## Metronidazole

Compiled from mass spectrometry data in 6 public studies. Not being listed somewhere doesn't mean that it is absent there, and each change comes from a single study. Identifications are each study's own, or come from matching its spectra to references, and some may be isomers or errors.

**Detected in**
• blood plasma (Homo sapiens) | 2 studies
• feces (Homo sapiens) | 1 study
• urine (Homo sapiens) | 1 study
• feces (Mus musculus) | 1 study

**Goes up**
• metronidazole vs no antibiotic, both on high-fat diet — cardiac puncture plasma of male C57BL/6J mice — 400-fold (n=8)

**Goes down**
• age 2 months vs birth — feces of infants and young children — 6.6-fold (n=40)
• age 6 months vs birth — feces of infants and young children — 7.9-fold (n=40)
• age 24 months vs birth — feces of infants and young children — 18-fold (n=40)